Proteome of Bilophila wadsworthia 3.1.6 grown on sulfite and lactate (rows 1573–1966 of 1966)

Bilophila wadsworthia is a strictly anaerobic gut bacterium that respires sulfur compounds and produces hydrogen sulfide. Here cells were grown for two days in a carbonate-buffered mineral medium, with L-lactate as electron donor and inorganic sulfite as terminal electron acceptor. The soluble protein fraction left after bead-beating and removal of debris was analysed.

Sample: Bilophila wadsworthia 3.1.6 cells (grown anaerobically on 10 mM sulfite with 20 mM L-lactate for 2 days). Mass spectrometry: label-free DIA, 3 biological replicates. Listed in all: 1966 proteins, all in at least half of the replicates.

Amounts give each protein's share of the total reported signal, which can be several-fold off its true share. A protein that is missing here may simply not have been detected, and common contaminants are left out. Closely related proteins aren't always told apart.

* 2563291665, chaperone modulatory protein CbpM: 23 ppm
* 2563293255, N4-gp56 family major capsid protein: 23 ppm
* 2563290517, excinuclease ABC subunit A: 23 ppm
* 2563293279, uncharacterized protein DUF4160: 23 ppm
* 2563291361, uncharacterized protein: 23 ppm
* 2563292667, sigma-54 dependent transcriptional regulator, acetoin dehydrogenase operon transcriptional activator AcoR: 23 ppm, found in 2 of 3
* 2563291398, succinyl-CoA synthetase alpha subunit: 23 ppm
* 2563292310, 23S rRNA (guanosine2251-2'-O)-methyltransferase: 23 ppm
* 2563291583, ADP-heptose:LPS heptosyltransferase: 23 ppm
* 2563292944, adenosylmethionine---8-amino-7-oxononanoate aminotransferase: 23 ppm
* 2563291757, 23S rRNA (uridine2552-2'-O)-methyltransferase: 23 ppm
* 2563290003, acyl-CoA synthetase (NDP forming): 23 ppm
* 2563291197, polar amino acid transport system permease protein: 23 ppm
* 2563291787, peptidoglycan-N-acetylglucosamine deacetylase: 23 ppm
* 2563292766, ABC-type nitrate/sulfonate/bicarbonate transport system substrate-binding protein: 23 ppm
* 2563292691, glutathione transport system permease protein: 23 ppm
* 2563292374, hydrogenase nickel incorporation protein HypA/HybF: 23 ppm
* 2563293378, thioredoxin reductase (NADPH): 23 ppm
* 2563293069, PhzF family phenazine biosynthesis protein: 23 ppm
* 2563290647, hypothetical protein: 23 ppm
* 2563291315, cyclic-di-AMP phosphodiesterase PgpH: 23 ppm
* 2563290658, ribonucleoside-triphosphate reductase (formate): 22 ppm
* 2563292958, type VI secretion system protein ImpJ: 22 ppm
* 2563292013, glycolate dehydrogenase iron-sulfur subunit: 22 ppm
* 2563292912, 4Fe-4S dicluster protein: 22 ppm
* 2563290427, tRNA-Thr(GGU) m(6)t(6)A37 methyltransferase TsaA: 22 ppm
* 2563290005, two-component system, NtrC family, response regulator HydG: 22 ppm
* 2563291242, GTP 3',8-cyclase: 22 ppm
* 2563293141, DNA-nicking Smr family endonuclease: 22 ppm
* 2563292741, hypothetical protein: 22 ppm
* 2563291088, glycosyl transferase family 2: 22 ppm
* 2563293144, glutamyl-tRNA reductase: 22 ppm
* 2563291448, shikimate kinase: 22 ppm
* 2563291172, lauroyl/myristoyl acyltransferase: 22 ppm
* 2563289895, heme iron utilization protein: 22 ppm
* 2563291476, sn-glycerol 3-phosphate transport system permease protein: 22 ppm
* 2563290674, hypothetical protein: 22 ppm, found in 2 of 3
* 2563293209, flagellar FlgO protein: 21 ppm
* 2563291353, prepilin-type N-terminal cleavage/methylation domain-containing protein: 21 ppm
* 2563293493, hypothetical protein: 21 ppm
* 2563291522, glycosyltransferase involved in cell wall biosynthesis: 21 ppm
* 2563292683, putative tricarboxylic transport membrane protein: 21 ppm
* 2563289872, phosphate:Na+ symporter: 21 ppm
* 2563292017, hypothetical protein: 21 ppm
* 2563290330, putative tricarboxylic transport membrane protein: 21 ppm
* 2563290624, cardiolipin synthase A/B: 21 ppm
* 2563291645, phospholipid/cholesterol/gamma-HCH transport system permease protein: 21 ppm
* 2563292096, prepilin-type N-terminal cleavage/methylation domain-containing protein: 21 ppm
* 2563292972, precorrin-2/cobalt-factor-2 C20-methyltransferase: 21 ppm
* 2563293318, hypothetical protein: 21 ppm
* 2563292328, hypothetical protein: 20 ppm
* 2563290477, single-stranded-DNA-specific exonuclease: 20 ppm
* 2563291504, formamidopyrimidine-DNA glycosylase: 20 ppm
* 2563292759, uncharacterized protein: 20 ppm
* 2563291255, putative nucleotidyltransferase with HDIG domain: 20 ppm
* 2563290964, uncharacterized protein: 20 ppm
* 2563292198, 3-oxoacyl-[acyl-carrier-protein] synthase II: 20 ppm
* 2563291360, hypothetical protein: 20 ppm
* 2563291170, 23S rRNA pseudouridine2605 synthase: 20 ppm
* 2563293051, DNA-binding transcriptional LysR family regulator: 20 ppm
* 2563291055, galactoside O-acetyltransferase: 20 ppm
* 2563291191, uncharacterized protein: 20 ppm
* 2563291908, DeoR family transcriptional regulator, glycerol-3-phosphate regulon repressor: 20 ppm
* 2563289961, nitroreductase: 20 ppm
* 2563289887, ferrous iron transport protein A: 20 ppm
* 2563291570, DNA primase: 20 ppm
* 2563293002, 2,4-dienoyl-CoA reductase-like NADH-dependent reductase (Old Yellow Enzyme family): 19 ppm
* 2563291287, sulfur carrier protein: 19 ppm
* 2563291109, outer membrane protein with glycine zipper: 19 ppm
* 2563291812, homoserine O-succinyltransferase/O-acetyltransferase: 19 ppm
* 2563290700, membrane fusion protein, multidrug efflux system: 19 ppm
* 2563291409, DNA adenine methylase: 19 ppm
* 2563292133, murein DD-endopeptidase MepM/ murein hydrolase activator NlpD: 19 ppm
* 2563293166, DNA polymerase III subunit alpha: 19 ppm
* 2563290125, hypothetical protein: 19 ppm
* 2563292074, aspartate/methionine/tyrosine aminotransferase: 19 ppm
* 2563290389, uncharacterized protein: 19 ppm
* 2563290378, ABC-type nitrate/sulfonate/bicarbonate transport system substrate-binding protein: 19 ppm
* 2563290408, glutamate synthase domain-containing protein 2: 19 ppm
* 2563291293, colicin import membrane protein: 19 ppm
* 2563293181, two-component system, NtrC family, nitrogen regulation sensor histidine kinase NtrY: 19 ppm
* 2563293306, ATP adenylyltransferase: 19 ppm
* 2563291533, lipid-A-disaccharide synthase: 19 ppm
* 2563290779, putative pre-16S rRNA nuclease: 19 ppm
* 2563292649, uncharacterized protein: 19 ppm
* 2563293478, type I phosphodiesterase/nucleotide pyrophosphatase: 19 ppm
* 2563291235, phenylacetate-coenzyme A ligase PaaK-like adenylate-forming protein: 18 ppm
* 2563292689, D-amino peptidase: 18 ppm
* 2563291794, uracil permease: 18 ppm
* 2563290945, phage gp36-like protein: 18 ppm, found in 2 of 3
* 2563292772, proline racemase: 18 ppm
* 2563291870, lysophospholipase L1-like esterase: 18 ppm
* 2563291709, cell fate regulator YaaT (PSP1 superfamily): 18 ppm
* 2563293299, LPS-assembly protein: 18 ppm
* 2563293454, indolepyruvate ferredoxin oxidoreductase, alpha subunit: 18 ppm
* 2563292393, glycosyltransferase involved in cell wall biosynthesis: 18 ppm
* 2563291607, outer membrane protein, multidrug efflux system: 18 ppm
* 2563292188, DNA-binding transcriptional LysR family regulator: 18 ppm
* 2563289685, hydrogenase maturation protease: 18 ppm
* 2563292345, hypothetical protein: 18 ppm
* 2563291026, glycosyltransferase involved in cell wall biosynthesis: 18 ppm
* 2563292698, NTE family protein: 18 ppm
* 2563290586, tripartite ATP-independent transporter DctM subunit: 18 ppm
* 2563291417, Zn2+/Cd2+-exporting ATPase: 18 ppm
* 2563290122, DNA-binding transcriptional MerR regulator: 18 ppm
* 2563293160, DNA repair protein RecN (Recombination protein N): 18 ppm
* 2563290585, C4-dicarboxylate transporter, DctQ subunit: 18 ppm
* 2563291988, two-component system, OmpR family, phosphate regulon sensor histidine kinase PhoR: 18 ppm
* 2563293466, predicted homoserine dehydrogenase-like protein: 17 ppm
* 2563293484, D-aminopeptidase: 17 ppm
* 2563291711, lactate permease: 17 ppm
* 2563291027, epoxyqueuosine reductase: 17 ppm
* 2563290640, glycine cleavage system H protein: 17 ppm
* 2563290699, hydrophobe/amphiphile efflux-1 (HAE1) family protein: 17 ppm
* 2563291090, dTDP-4-dehydrorhamnose 3,5-epimerase: 17 ppm
* 2563292246, H+/Na+-translocating ferredoxin:NAD+ oxidoreductase subunit G: 17 ppm
* 2563291415, translocation and assembly module TamA: 17 ppm
* 2563290388, pyridinium-3,5-biscarboxylic acid mononucleotide synthase: 17 ppm
* 2563290418, lipoprotein-releasing system permease protein: 17 ppm
* 2563292382, lipopolysaccharide export system protein LptC: 17 ppm
* 2563290526, hydrogenase expression/formation protein HypC: 17 ppm
* 2563291279, Ala-tRNA(Pro) deacylase: 17 ppm
* 2563289865, ATP-dependent protease La (Lon)-like substrate-binding protein: 17 ppm
* 2563290431, nitrate reductase gamma subunit: 17 ppm
* 2563291855, 23S rRNA (cytidine1920-2'-O)/16S rRNA (cytidine1409-2'-O)-methyltransferase: 17 ppm
* 2563290550, type II restriction/modification system DNA methylase subunit YeeA: 17 ppm
* 2563291974, cell division protein FtsQ: 16 ppm
* 2563292980, adenosylcobinamide-phosphate synthase: 16 ppm
* 2563291267, 4-oxalocrotonate tautomerase: 16 ppm
* 2563290185, histidinol phosphatase-like PHP family hydrolase: 16 ppm
* 2563291632, multimeric flavodoxin WrbA: 16 ppm
* 2563292995, predicted amidohydrolase YtcJ: 16 ppm
* 2563293153, transcription-repair coupling factor (superfamily II helicase): 16 ppm
* 2563292771, PAS domain S-box-containing protein: 16 ppm
* 2563293301, cyclopropane-fatty-acyl-phospholipid synthase: 16 ppm
* 2563292014, transcriptional regulator with PAS, ATPase and Fis domain: 16 ppm
* 2563291745, threonylcarbamoyladenosine tRNA methylthiotransferase MtaB: 16 ppm, found in 2 of 3
* 2563290367, hypothetical protein: 16 ppm
* 2563292254, AraC-like DNA-binding protein: 16 ppm
* 2563293230, hypothetical protein: 16 ppm
* 2563290748, glutamate 5-kinase: 16 ppm
* 2563291190, hypothetical protein: 16 ppm
* 2563291635, DnaJ-like protein: 16 ppm
* 2563290675, hypothetical protein: 16 ppm
* 2563291264, periplasmic divalent cation tolerance protein: 16 ppm
* 2563293254, hypothetical protein: 16 ppm
* 2563292962, MtaA/CmuA family methyltransferase: 16 ppm
* 2563290656, Rha family phage regulatory protein: 16 ppm
* 2563289911, polyphosphate kinase: 16 ppm
* 2563293387, signal transduction histidine kinase: 16 ppm
* 2563292793, phosphoglycerol transferase MdoB-like AlkP superfamily enzyme: 15 ppm
* 2563291857, amino acid transporter: 15 ppm
* 2563293203, urease accessory protein: 15 ppm, found in 2 of 3
* 2563291218, mannose-1-phosphate guanylyltransferase/mannose-6-phosphate isomerase: 15 ppm
* 2563292929, nucleoside-diphosphate-sugar epimerase: 15 ppm, found in 2 of 3
* 2563291698, tRNA-5-methyluridine54 2-sulfurtransferase: 15 ppm
* 2563290725, acetoin utilization deacetylase AcuC-like enzyme: 15 ppm, found in 2 of 3
* 2563292228, methyltransferase family protein: 15 ppm
* 2563291416, translocation and assembly module TamB: 15 ppm
* 2563290788, hypothetical protein: 15 ppm
* 2563290364, PAS domain S-box-containing protein/diguanylate cyclase (GGDEF)-like protein: 15 ppm
* 2563293201, urease accessory protein: 15 ppm
* 2563291093, acyl-CoA thioesterase: 15 ppm
* 2563291133, chromosomal replication initiator protein: 15 ppm
* 2563292626, helix-turn-helix protein: 15 ppm
* 2563290023, ethanolamine utilization cobalamin adenosyltransferase: 15 ppm
* 2563291586, broad specificity phosphatase PhoE: 15 ppm
* 2563289722, regulatory LuxR family protein: 15 ppm
* 2563293021, hypothetical protein: 15 ppm
* 2563293371, hypothetical protein: 15 ppm
* 2563291301, hydrogenase large subunit: 15 ppm
* 2563291175, [DsrC]-trisulfide reductase subunit P: 15 ppm
* 2563290677, collagen triple helix repeat protein: 15 ppm
* 2563292353, methyltransferase family protein: 14 ppm
* 2563291144, 23S rRNA pseudouridine955/2504/2580 synthase: 14 ppm
* 2563291957, D-glycero-D-manno-heptose 1,7-bisphosphate phosphatase: 14 ppm
* 2563291399, succinyl-CoA synthetase beta subunit: 14 ppm
* 2563290515, hydrogenase maturation protease: 14 ppm
* 2563291086, chromosome partitioning protein: 14 ppm
* 2563289698, uncharacterized membrane protein YccF (DUF307 family): 14 ppm
* 2563292976, precorrin-6B C5,15-methyltransferase / cobalt-precorrin-6B C5,C15-methyltransferase: 14 ppm
* 2563292622, hypothetical protein: 14 ppm
* 2563291266, uncharacterized protein DUF4851: 14 ppm
* 2563291231, glycosyltransferase involved in cell wall biosynthesis: 14 ppm
* 2563293447, Xaa-Pro aminopeptidase: 14 ppm
* 2563290119, tRNA (guanine37-N1)-methyltransferase: 14 ppm
* 2563290744, hypothetical protein: 14 ppm
* 2563290774, sulfur carrier protein ThiS adenylyltransferase: 14 ppm
* 2563290436, GNAT acetyltransferase-like protein: 14 ppm
* 2563292978, cobyrinic acid a,c-diamide synthase: 14 ppm
* 2563291879, lipopolysaccharide assembly LptE-like protein: 14 ppm
* 2563291171, ATP-binding cassette, subfamily B, bacterial MsbA: 14 ppm
* 2563290501, xanthine dehydrogenase accessory factor: 14 ppm
* 2563291234, homopolymeric O-antigen transport system permease protein: 14 ppm
* 2563291047, CDP-diacylglycerol---serine O-phosphatidyltransferase: 13 ppm
* 2563289708, ABC-type nitrate/sulfonate/bicarbonate transport system permease component: 13 ppm
* 2563290318, response regulator RpfG family c-di-GMP phosphodiesterase: 13 ppm
* 2563291463, riboflavin kinase / FMN adenylyltransferase: 13 ppm
* 2563292787, hydantoinase/carbamoylase family amidase: 13 ppm
* 2563292859, 5-dehydro-2-deoxygluconokinase: 13 ppm
* 2563292781, 4Fe-4S binding protein: 13 ppm
* 2563291111, hypothetical protein: 13 ppm
* 2563291562, deglycase: 13 ppm
* 2563291907, HAD superfamily hydrolase (TIGR01450 family): 13 ppm
* 2563291217, glycosyltransferase involved in cell wall biosynthesis: 13 ppm
* 2563291720, predicted ribosome quality control (RQC) complex YloA/Tae2 family protein: 13 ppm
* 2563289808, chromosome partitioning protein: 13 ppm
* 2563291803, methylated-DNA-[protein]-cysteine S-methyltransferase: 13 ppm
* 2563291979, 3',5'-nucleoside bisphosphate phosphatase: 13 ppm
* 2563293098, hypothetical protein: 13 ppm
* 2563291344, dTMP kinase: 13 ppm
* 2563293183, tetracycline resistance efflux pump: 13 ppm
* 2563290620, sec-independent protein translocase protein TatB: 13 ppm
* 2563291135, S-adenosylmethionine:tRNA ribosyltransferase-isomerase: 13 ppm
* 2563292389, 2-C-methyl-D-erythritol 4-phosphate cytidylyltransferase / 2-C-methyl-D-erythritol 2,4-cyclodiphosphate synthase: 13 ppm
* 2563291194, excinuclease ABC subunit C: 12 ppm
* 2563291245, sulfur transfer ThiS family protein: 12 ppm
* 2563291527, tRNA pseudouridine38-40 synthase: 12 ppm
* 2563292546, hydroxyethylthiazole kinase: 12 ppm
* 2563291283, recombination protein RecR: 12 ppm
* 2563289879, potassium-dependent mechanosensitive channel: 12 ppm
* 2563292268, diguanylate cyclase (GGDEF)-like protein: 12 ppm
* 2563291080, phospho-acceptor domain-containing protein: 12 ppm
* 2563292523, ferrous iron transport protein A: 12 ppm
* 2563290644, ssDNA-binding protein: 12 ppm, found in 2 of 3
* 2563292212, TRAP-type C4-dicarboxylate transport system substrate-binding protein: 12 ppm
* 2563293303, 2-amino-4-hydroxy-6-hydroxymethyldihydropteridine diphosphokinase: 12 ppm
* 2563291920, general secretion pathway protein D: 12 ppm
* 2563292081, indolepyruvate ferredoxin oxidoreductase, alpha subunit: 12 ppm
* 2563291321, exodeoxyribonuclease III: 12 ppm
* 2563289721, hypothetical protein: 12 ppm
* 2563290736, general secretion pathway protein A: 12 ppm
* 2563292092, neurotransmitter:Na+ symporter, NSS family: 12 ppm
* 2563290648, prophage antirepressor-like protein: 12 ppm, found in 2 of 3
* 2563290931, cobyrinic acid a,c-diamide synthase: 12 ppm
* 2563291551, two-component system, NtrC family, response regulator HydG: 12 ppm
* 2563291240, lipopolysaccharide export system permease protein: 12 ppm
* 2563291317, TatD DNase family protein: 12 ppm
* 2563293060, TRAP-type C4-dicarboxylate transport system substrate-binding protein: 12 ppm
* 2563292432, signal peptide peptidase SppA: 12 ppm
* 2563291437, amino-acid N-acetyltransferase: 11 ppm
* 2563291010, hypothetical protein: 11 ppm
* 2563290232, type III secretion protein U: 11 ppm
* 2563291749, dihydropteroate synthase: 11 ppm
* 2563293319, cysteine-rich protein: 11 ppm
* 2563291326, 7-cyano-7-deazaguanine synthase: 11 ppm
* 2563291228, glycosyl transferase family 2: 11 ppm
* 2563291716, HD domain-containing protein: 11 ppm
* 2563290734, Trk K+ transport system NAD-binding subunit: 11 ppm
* 2563290720, type IV pilus assembly protein PilQ: 11 ppm
* 2563291681, hypothetical protein: 11 ppm
* 2563292093, O-acetyl-ADP-ribose deacetylase (regulator of RNase III): 10 ppm
* 2563291402, ABC-type nitrate/sulfonate/bicarbonate transport system substrate-binding protein: 10 ppm
* 2563291529, F-type H+-transporting ATPase subunit c: 10 ppm
* 2563292142, type I restriction enzyme, R subunit: 10 ppm
* 2563291843, regulatory protein CII: 10 ppm
* 2563292848, hypothetical protein: 10 ppm
* 2563291258, UDP-glucose:(heptosyl)LPS alpha-1,3-glucosyltransferase: 10 ppm
* 2563289946, GntR family transcriptional regulator, rspAB operon transcriptional repressor: 10 ppm
* 2563291233, homopolymeric O-antigen transport system ATP-binding protein: 10 ppm
* 2563291406, Asp-tRNA(Asn)/Glu-tRNA(Gln) amidotransferase A subunit family amidase: 10 ppm
* 2563293184, DNA-damage-inducible protein J: 10 ppm
* 2563291349, uncharacterized protein: 10 ppm
* 2563291053, UDP-glucose 4-epimerase: 10 ppm
* 2563290530, ADP-heptose:LPS heptosyltransferase: 9.9 ppm
* 2563292777, putative tricarboxylic transport membrane protein: 9.9 ppm
* 2563293323, signal transduction histidine kinase: 9.7 ppm
* 2563290466, penicillin-binding protein 2: 9.7 ppm
* 2563291830, polysaccharide deacetylase: 9.6 ppm
* 2563291613, two-component system, NtrC family, response regulator: 9.6 ppm, found in 2 of 3
* 2563292977, cobalt-precorrin 5A hydrolase / cobalt-factor III methyltransferase / precorrin-3B C17-methyltransferase: 9.6 ppm
* 2563291507, nucleoid DNA-binding protein: 9.6 ppm
* 2563291535, dTDP-4-dehydrorhamnose reductase: 9.6 ppm
* 2563293408, GntR family transcriptional regulator, transcriptional repressor for pyruvate dehydrogenase complex: 9.6 ppm
* 2563293316, putative redox-active protein with C_GCAxxG_C_C motif: 9.4 ppm
* 2563290198, tRNA-uridine 2-sulfurtransferase: 9.4 ppm
* 2563290410, transcriptional regulator, propionate catabolism operon regulatory protein: 9.4 ppm
* 2563292433, head decoration protein D: 9.3 ppm
* 2563290062, diguanylate cyclase (GGDEF)-like protein: 9.3 ppm
* 2563291163, peptidoglycan lytic transglycosylase B: 9.2 ppm
* 2563290107, PAS domain S-box-containing protein/diguanylate cyclase (GGDEF)-like protein: 9.2 ppm
* 2563290053, PAS domain S-box-containing protein: 9.2 ppm, found in 2 of 3
* 2563292702, ABC-type nitrate/sulfonate/bicarbonate transport system substrate-binding protein: 9.1 ppm
* 2563292894, 3-hydroxy acid dehydrogenase / malonic semialdehyde reductase: 9.1 ppm
* 2563291204, tRNA 2-thiocytidine biosynthesis protein TtcA: 9.1 ppm
* 2563291249, putative zinc- or iron-chelating protein: 9 ppm
* 2563292036, MtaA/CmuA family methyltransferase: 8.9 ppm
* 2563293308, DNA mismatch repair protein MutS: 8.8 ppm
* 2563292779, thioredoxin: 8.8 ppm
* 2563293369, hypothetical protein: 8.8 ppm
* 2563289922, branched-chain amino acid transport system permease protein: 8.8 ppm
* 2563293304, integrase/recombinase XerD: 8.8 ppm
* 2563291780, glycosyltransferase involved in cell wall biosynthesis: 8.8 ppm
* 2563291558, uncharacterized protein: 8.7 ppm
* 2563290210, hypothetical protein: 8.4 ppm
* 2563293111, hypothetical protein: 8.4 ppm
* 2563291539, 3'-5' exonuclease: 8.3 ppm
* 2563290406, carbamate kinase: 8.3 ppm
* 2563292742, CRISPR-associated protein Csy2: 8.2 ppm
* 2563292974, precorrin-8X/cobalt-precorrin-8 methylmutase: 8.2 ppm
* 2563292492, exonuclease VII large subunit: 8.2 ppm
* 2563291058, ATP-dependent DNA helicase UvrD/PcrA: 8.2 ppm
* 2563290139, Na+/H+ antiporter NhaD/arsenite permease-like protein: 8.2 ppm
* 2563291639, outer membrane protein, multidrug efflux system: 8 ppm
* 2563290391, helix-turn-helix protein: 8 ppm
* 2563290450, lipoate---protein ligase: 7.9 ppm
* 2563291524, Fe-S-cluster-containing dehydrogenase component: 7.9 ppm
* 2563291216, hypothetical protein: 7.9 ppm
* 2563292768, 3',5'-cyclic-AMP phosphodiesterase: 7.8 ppm
* 2563290165, hypothetical protein: 7.8 ppm
* 2563292749, nitrate reductase / nitrite oxidoreductase, beta subunit: 7.8 ppm
* 2563290758, GNAT acetyltransferase-like protein: 7.8 ppm
* 2563291441, TfoX/Sxy family transcriptional regulator of competence genes: 7.7 ppm
* 2563293195, ABC-type nitrate/sulfonate/bicarbonate transport system substrate-binding protein: 7.7 ppm
* 2563291458, 4-diphosphocytidyl-2-C-methyl-D-erythritol kinase: 7.7 ppm
* 2563292516, DNA-binding IclR family transcriptional regulator: 7.6 ppm
* 2563291858, LysR family transcriptional regulator, hypochlorite-specific transcription factor HypT: 7.6 ppm, found in 2 of 3
* 2563291656, molybdate transport system ATP-binding protein: 7.5 ppm
* 2563290033, hypothetical protein: 7.5 ppm
* 2563291230, histidine phosphatase superfamily protein (branch 1): 7.4 ppm
* 2563290772, chloramphenicol O-acetyltransferase type A: 7.3 ppm
* 2563291990, phosphate transport system substrate-binding protein: 7.3 ppm
* 2563290115, 16S rRNA (cytidine1402-2'-O)-methyltransferase: 7.3 ppm
* 2563290756, release factor glutamine methyltransferase: 7.3 ppm
* 2563292782, ABC-type nitrate/sulfonate/bicarbonate transport system substrate-binding protein: 7.2 ppm
* 2563290137, Undecaprenyl-phosphate galactose phosphotransferase WbaP/exopolysaccharide biosynthesis polyprenyl glycosylphosphotransferase: 7.2 ppm
* 2563290341, peptidoglycan lytic transglycosylase A: 7.1 ppm
* 2563290325, uncharacterized protein: 7 ppm
* 2563290022, ethanolamine utilization protein EutA: 7 ppm
* 2563290175, glycosyltransferase involved in cell wall biosynthesis: 6.9 ppm
* 2563293305, tRNA nucleotidyltransferase (CCA-adding enzyme): 6.9 ppm, found in 2 of 3
* 2563293177, uncharacterized protein: 6.8 ppm
* 2563290083, type I restriction enzyme, R subunit: 6.8 ppm
* 2563291526, hypothetical protein: 6.8 ppm
* 2563292681, dihydrolipoyl dehydrogenase: 6.7 ppm
* 2563292564, 2-oxoglutarate/2-oxoacid ferredoxin oxidoreductase subunit beta: 6.7 ppm
* 2563289781, acetyltransferase (GNAT) family protein: 6.6 ppm
* 2563292363, phospholipid/cholesterol/gamma-HCH transport system permease protein: 6.6 ppm, found in 2 of 3
* 2563291701, signal transduction histidine kinase: 6.5 ppm
* 2563292816, hypothetical protein: 6.5 ppm
* 2563290681, hypothetical protein: 6.5 ppm
* 2563293437, biopolymer transport protein ExbD: 6.5 ppm
* 2563289663, sigma-54 dependent transcriptional regulator, acetoin dehydrogenase operon transcriptional activator AcoR: 6.3 ppm
* 2563289784, predicted phosphoadenosine phosphosulfate sulfurtransferase: 6.3 ppm
* 2563291403, putative tricarboxylic transport membrane protein: 6.3 ppm
* 2563291445, hydrogenase maturation protein HypF: 6.3 ppm
* 2563292262, transcriptional regulator, propionate catabolism operon regulatory protein: 6.2 ppm, found in 2 of 3
* 2563290338, phosphoglycolate phosphatase-like HAD superfamily hydrolase: 6.2 ppm
* 2563289901, Fur family transcriptional regulator, ferric uptake regulator: 6.1 ppm
* 2563290500, adenine/guanine/hypoxanthine permease: 6.1 ppm
* 2563290035, DNA polymerase III subunit delta': 6.1 ppm
* 2563289709, ABC-type nitrate/sulfonate/bicarbonate transport system permease component: 6.1 ppm
* 2563293383, helix-turn-helix protein: 6.1 ppm, found in 2 of 3
* 2563289889, Mn-dependent DtxR family transcriptional regulator: 6 ppm
* 2563291205, transferase family hexapeptide repeat protein: 5.8 ppm, found in 2 of 3
* 2563291875, magnesium transporter: 5.8 ppm
* 2563291029, uncharacterized protein: 5.8 ppm
* 2563293233, His-Xaa-Ser system radical SAM maturase HxsB: 5.7 ppm
* 2563293444, hypothetical protein: 5.6 ppm, found in 2 of 3
* 2563293054, pyruvate dehydrogenase (quinone): 5.5 ppm
* 2563289715, rhodanese-related sulfurtransferase: 5.5 ppm
* 2563291621, hypothetical protein: 5.4 ppm
* 2563289714, hypothetical protein: 5.4 ppm
* 2563292841, hypothetical protein: 5.3 ppm
* 2563292603, Mu-like prophage I protein: 5.1 ppm
* 2563291921, type II secretion system (T2SS) protein C: 5 ppm
* 2563293023, diguanylate cyclase (GGDEF)-like protein: 4.7 ppm
* 2563293017, NitT/TauT family transport system permease protein: 4.7 ppm
* 2563291774, regulator of sigma E protease: 4.6 ppm
* 2563290604, hypothetical protein: 4.6 ppm
* 2563292525, xanthine permease: 4.6 ppm
* 2563292551, (2R)-sulfolactate sulfo-lyase subunit beta: 4.6 ppm, found in 2 of 3
* 2563290671, Autographiviridae tail tubular protein Gp11: 4.3 ppm
* 2563291896, hypothetical protein: 4.3 ppm
* 2563290733, DNA repair protein RadA/Sms: 3.9 ppm
* 2563290346, site-specific recombinase XerD: 3.6 ppm
* 2563291008, Mor transcription activator family protein: 3.5 ppm, found in 2 of 3
* 2563291796, diguanylate cyclase (GGDEF)-like protein: 3.5 ppm
* 2563291467, carbon starvation protein CstA: 3.4 ppm, found in 2 of 3
* 2563292296, mannose-6-phosphate isomerase-like protein (cupin superfamily): 3.4 ppm
* 2563291805, myo-inositol-1(or 4)-monophosphatase: 3.2 ppm
* 2563291246, 16S rRNA C967 or C1407 C5-methylase (RsmB/RsmF family): 2.9 ppm, found in 2 of 3
* 2563291257, uncharacterized radical SAM protein YgiQ: 2.9 ppm, found in 2 of 3
* 2563292303, DNA repair protein SbcC/Rad50: 2.6 ppm
* 2563291370, hypothetical protein: 2.6 ppm, found in 2 of 3
* 2563290770, ComF family protein: 2.6 ppm
* 2563290967, ATP-grasp domain-containing protein: 2.5 ppm
* 2563289706, PAS domain S-box-containing protein: 2.5 ppm
* 2563292943, uncharacterized protein DUF1232: 2.4 ppm, found in 2 of 3
* 2563290637, CRP-like cAMP-binding protein: 2.4 ppm
* 2563291902, phosphate ABC transporter permease subunit PstA: 1.8 ppm, found in 2 of 3
* 2563290673, hypothetical protein: 1.4 ppm, found in 2 of 3
* 2563290940, hypothetical protein: 1.4 ppm, found in 2 of 3
* 2563291596, Na+/H+ antiporter NhaC: 0.69 ppm, found in 2 of 3